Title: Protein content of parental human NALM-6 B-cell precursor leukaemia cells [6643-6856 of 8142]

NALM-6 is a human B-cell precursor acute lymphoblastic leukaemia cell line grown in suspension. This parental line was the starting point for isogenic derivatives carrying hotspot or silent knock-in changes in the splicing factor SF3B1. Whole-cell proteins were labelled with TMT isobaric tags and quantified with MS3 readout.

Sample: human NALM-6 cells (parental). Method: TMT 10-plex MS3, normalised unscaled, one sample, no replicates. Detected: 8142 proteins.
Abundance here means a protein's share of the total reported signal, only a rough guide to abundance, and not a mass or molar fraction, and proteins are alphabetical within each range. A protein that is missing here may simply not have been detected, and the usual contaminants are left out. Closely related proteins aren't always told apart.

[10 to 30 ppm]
• ABHD13 (Protein ABHD13)
• AKTIP (AKT-interacting protein)
• ALG14 (UDP-N-acetylglucosamine transferase subunit ALG14)
• ANAPC13 (Anaphase-promoting complex subunit 13)
• ANGEL1 (Protein angel homolog 1)
• ANKHD1 (Ankyrin repeat and KH domain-containing protein 1)
• ANTXR2 (Anthrax toxin receptor 2)
• AP5M1 (AP-5 complex subunit mu-1)
• ASTE1 (Single-strand DNA endonuclease ASTE1)
• ASXL1 (Polycomb group protein ASXL1)
• ATXN1L (Ataxin-1-like)
• AVEN (Cell death regulator Aven)
• BAZ2B (Bromodomain adjacent to zinc finger domain protein 2B)
• BCAR1 (Breast cancer anti-estrogen resistance protein 1)
• BCL2L12 (Bcl-2-like protein 12)
• BCL9 (B-cell CLL/lymphoma 9 protein)
• BLOC1S6 (Biogenesis of lysosome-related organelles complex 1 subunit 6)
• C17orf53 (chromosome 17 open reading frame 53)
• C19orf54 (chromosome 19 open reading frame 54)
• C21orf91 (chromosome 21 open reading frame 91)
• C8orf37 (chromosome 8 open reading frame 37)
• CADM4 (Cell adhesion molecule 4)
• CAMSAP2 (Calmodulin-regulated spectrin-associated protein 2)
• CCDC106 (Coiled-coil domain-containing protein 106)
• CCDC8 (Coiled-coil domain-containing protein 8)
• CCNE1 (G1/S-specific cyclin-E1)
• CDK10 (Cyclin-dependent kinase 10)
• CDK19 (Cyclin-dependent kinase 19)
• CDR2L (Cerebellar degeneration-related protein 2-like)
• CEBPB (CCAAT/enhancer-binding protein beta)
• CENPX (Centromere protein X)
• CLDND1 (Claudin domain-containing protein 1)
• CLN5 (Bis(monoacylglycero)phosphate synthase CLN5)
• CLSTN3 (Calsyntenin-3)
• CMTM7 (CKLF-like MARVEL transmembrane domain-containing protein 7)
• CNTROB (Centrobin)
• COA5 (Cytochrome c oxidase assembly factor 5)
• COBL (Protein cordon-bleu)
• COL18A1 (Collagen alpha-1(XVIII) chain)
• CORO2B (Coronin-2B)
• CYBRD1 (Plasma membrane ascorbate-dependent reductase CYBRD1)
• DCLRE1B (5' exonuclease Apollo)
• DENND1C (DENN domain-containing protein 1C)
• DENND5A (DENN domain-containing protein 5A)
• DERL2 (Derlin-2)
• DGAT1 (Diacylglycerol O-acyltransferase 1)
• DGKQ (Diacylglycerol kinase theta)
• DHRS13 (Dehydrogenase/reductase SDR family member 13)
• DMAC2 (Distal membrane-arm assembly complex protein 2)
• DMTN (Dematin)
• DNLZ (DNL-type zinc finger protein)
• DOLPP1 (Dolichyldiphosphatase 1)
• DPH7 (Diphthine methyltransferase)
• DST (Dystonin)
• DTX2 (Probable E3 ubiquitin-protein ligase DTX2)
• DUSP23 (Dual specificity protein phosphatase 23)
• E2F6 (Transcription factor E2F6)
• EAPP (E2F-associated phosphoprotein)
• EEPD1 (Endonuclease/exonuclease/phosphatase family domain-containing protein 1)
• EPDR1 (Mammalian ependymin-related protein 1)
• EXD2 (Exonuclease 3'-5' domain-containing protein 2)
• FAM126B (family with sequence similarity 126 member B)
• FAM160B2 (family with sequence similarity 160 member B2)
• FAM45A (family with sequence similarity 45 member A)
• FAM53C (Protein FAM53C)
• FANCB (Fanconi anemia group B protein)
• FBXL6 (F-box/LRR-repeat protein 6)
• FCRLA (Fc receptor-like A)
• FNDC3B (Fibronectin type III domain-containing protein 3B)
• FNTB (Protein farnesyltransferase subunit beta)
• FRRS1 (Ferric-chelate reductase 1)
• FUOM (Fucose mutarotase)
• GABPB2 (GA-binding protein subunit beta-2)
• GCNT1 (Beta-1,3-galactosyl-O-glycosyl-glycoprotein beta-1,6-N-acetylglucosaminyltransferase)
• GLRX2 (Glutaredoxin-2, mitochondrial)
• GOLT1B (Vesicle transport protein GOT1B)
• GPATCH2L (G patch domain-containing protein 2-like)
• GPBP1L1 (Vasculin-like protein 1)
• GPR155 (Lysosomal cholesterol signaling protein)
• GSTM4 (Glutathione S-transferase Mu 4)
• GTDC1 (tRNA-queuosine alpha-mannosyltransferase)
• HDAC8 (Histone deacetylase 8)
• HDAC9 (Histone deacetylase 9)
• HDDC3 (Guanosine-3',5'-bis(diphosphate) 3'-pyrophosphohydrolase MESH1)
• HELB (DNA helicase B)
• HIVEP1 (Zinc finger protein 40)
• HOMEZ (Homeobox and leucine zipper protein Homez)
• ICAM2 (Intercellular adhesion molecule 2)
• IFT140 (Intraflagellar transport protein 140 homolog)
• IKZF3 (Zinc finger protein Aiolos)
• IQSEC2 (IQ motif and SEC7 domain-containing protein 2)
• ISPD (isoprenoid synthase domain containing)
• JMJD7 (Bifunctional peptidase and (3S)-lysyl hydroxylase JMJD7)
• JRK (Jerky protein homolog)
• KAT2B (Histone acetyltransferase KAT2B)
• KIF7 (Kinesin-like protein KIF7)
• KLHL26 (Kelch-like protein 26)
• KLHL8 (Kelch-like protein 8)
• LAMTOR4 (Ragulator complex protein LAMTOR4)
• LRP1 (Prolow-density lipoprotein receptor-related protein 1)
• LRRC58 (Leucine-rich repeat-containing protein 58)
• LYSMD3 (LysM and putative peptidoglycan-binding domain-containing protein 3)
• MAP2 (Microtubule-associated protein 2)
• MAP3K1 (Mitogen-activated protein kinase kinase kinase 1)
• MAP4K3 (Mitogen-activated protein kinase kinase kinase kinase 3)
• MAPK8IP3 (C-Jun-amino-terminal kinase-interacting protein 3)
• ME3 (NADP-dependent malic enzyme, mitochondrial)
• MEA1 (Male-enhanced antigen 1)
• METTL18 (Histidine protein methyltransferase 1 homolog)
• METTL2A (tRNA N(3)-cytidine methyltransferase METTL2A)
• MINDY4 (Probable ubiquitin carboxyl-terminal hydrolase MINDY-4)
• MKL1 (megakaryoblastic leukemia (translocation) 1)
• MOB3A (MOB kinase activator 3A)
• MOCOS (Molybdenum cofactor sulfurase)
• MRNIP (MRN complex-interacting protein)
• MRPL51 (Large ribosomal subunit protein mL51)
• MRPS24 (Small ribosomal subunit protein uS3m)
• MYADM (Myeloid-associated differentiation marker)
• N6AMT1 (N-6 adenine-specific DNA methyltransferase 1)
• NCR3LG1 (Natural cytotoxicity triggering receptor 3 ligand 1)
• NDRG1 (Protein NDRG1)
• NOL4L (Nucleolar protein 4-like)
• NOMO1 (BOS complex subunit NOMO1)
• NPRL3 (GATOR1 complex protein NPRL3)
• PAGE1 (P antigen family member 1)
• PGPEP1 (Pyroglutamyl-peptidase 1)
• PGS1 (CDP-diacylglycerol--glycerol-3-phosphate 3-phosphatidyltransferase, mitochondrial)
• PHC1 (Polyhomeotic-like protein 1)
• PHLPP1 (PH domain leucine-rich repeat-containing protein phosphatase 1)
• PIAS2 (E3 SUMO-protein ligase PIAS2)
• PITPNM1 (Membrane-associated phosphatidylinositol transfer protein 1)
• PLBD1 (Phospholipase B-like 1)
• PLEKHA3 (Pleckstrin homology domain-containing family A member 3)
• PLEKHJ1 (Pleckstrin homology domain-containing family J member 1)
• PMM1 (Phosphomannomutase 1)
• POLH (DNA polymerase eta)
• POLR2F (DNA-directed RNA polymerases I, II, and III subunit RPABC2)
• POMGNT1 (Protein O-linked-mannose beta-1,2-N-acetylglucosaminyltransferase 1)
• POP5 (Ribonuclease P/MRP protein subunit POP5)
• PPT2 (Lysosomal thioesterase PPT2)
• PRR14 (Proline-rich protein 14)
• PTDSS2 (Phosphatidylserine synthase 2)
• PXMP4 (Peroxisomal membrane protein 4)
• RAB40C (Ras-related protein Rab-40C)
• RAB6B (Ras-related protein Rab-6B)
• RBM4B (RNA-binding protein 4B)
• RELL1 (RELT-like protein 1)
• RETREG2 (Reticulophagy regulator 2)
• REX1BD (Required for excision 1-B domain-containing protein)
• RFFL (E3 ubiquitin-protein ligase rififylin)
• RFXANK (DNA-binding protein RFXANK)
• RGS14 (Regulator of G-protein signaling 14)
• RLIM (E3 ubiquitin-protein ligase RLIM)
• RMDN2 (Regulator of microtubule dynamics protein 2)
• RNASEH1 (Ribonuclease H1)
• RNF146 (E3 ubiquitin-protein ligase RNF146)
• SAMD9L (Sterile alpha motif domain-containing protein 9-like)
• SDF2 (Stromal cell-derived factor 2)
• SDHAF4 (Succinate dehydrogenase assembly factor 4, mitochondrial)
• SERINC3 (Serine incorporator 3)
• SH3BGRL2 (SH3 domain-binding glutamic acid-rich-like protein 2)
• SH3RF1 (E3 ubiquitin-protein ligase SH3RF1)
• SIK2 (Serine/threonine-protein kinase SIK2)
• SLC20A2 (Sodium-dependent phosphate transporter 2)
• SLC25A42 (Mitochondrial coenzyme A transporter SLC25A42)
• SLC27A3 (Long-chain fatty acid transport protein 3)
• SLC30A6 (Zinc transporter 6)
• SLC31A1 (High affinity copper uptake protein 1)
• SLC39A11 (Zinc transporter ZIP11)
• SMAD3 (Mothers against decapentaplegic homolog 3)
• SREBF1 (Sterol regulatory element-binding protein 1)
• STK25 (Serine/threonine-protein kinase 25)
• STN1 (CST complex subunit STN1)
• SUCO (SUN domain-containing ossification factor)
• SUMF1 (Formylglycine-generating enzyme)
• SYPL1 (Synaptophysin-like protein 1)
• TAF1B (TATA box-binding protein-associated factor RNA polymerase I subunit B)
• TAF1C (TATA box-binding protein-associated factor RNA polymerase I subunit C)
• TBC1D2 (TBC1 domain family member 2A)
• TDG (G/T mismatch-specific thymine DNA glycosylase)
• TIMM17A (Mitochondrial import inner membrane translocase subunit Tim17-A)
• TMC6 (Transmembrane channel-like protein 6)
• TMEM126B (Complex I assembly factor TMEM126B, mitochondrial)
• TMEM128 (Transmembrane protein 128)
• TMEM185B (Transmembrane protein 185B)
• TNFRSF8 (Tumor necrosis factor receptor superfamily member 8)
• TPRG1L (Tumor protein p63-regulated gene 1-like protein)
• TPRN (Taperin)
• TRANK1 (TPR and ankyrin repeat-containing protein 1)
• TRIB3 (Tribbles homolog 3)
• TRIM68 (E3 ubiquitin-protein ligase TRIM68)
• TUBD1 (Tubulin delta chain)
• TWSG1 (Twisted gastrulation protein homolog 1)
• TXNDC11 (Thioredoxin domain-containing protein 11)
• UTP14C (U3 small nucleolar RNA-associated protein 14 homolog C)
• WDR20 (WD repeat-containing protein 20)
• WWOX (WW domain-containing oxidoreductase)
• YIPF5 (Protein YIPF5)
• ZBTB39 (Zinc finger and BTB domain-containing protein 39)
• ZBTB9 (Zinc finger and BTB domain-containing protein 9)
• ZC3H12A (Endoribonuclease ZC3H12A)
• ZER1 (Protein zer-1 homolog)
• ZFHX3 (Zinc finger homeobox protein 3)
• ZFP62 (Zinc finger protein 62 homolog)
• ZFP64 (Zinc finger protein 64)
• ZNF200 (Zinc finger protein 200)
• ZNF3 (Zinc finger protein 3)
• ZNF428 (Zinc finger protein 428)
• ZNF444 (Zinc finger protein 444)
• ZNF579 (Zinc finger protein 579)
• ZNF738 (Zinc finger protein 738)
• ZNF761 (Zinc finger protein 761)
• ZRANB3 (DNA annealing helicase and endonuclease ZRANB3)
• ZUFSP (zinc finger with UFM1 specific peptidase domain)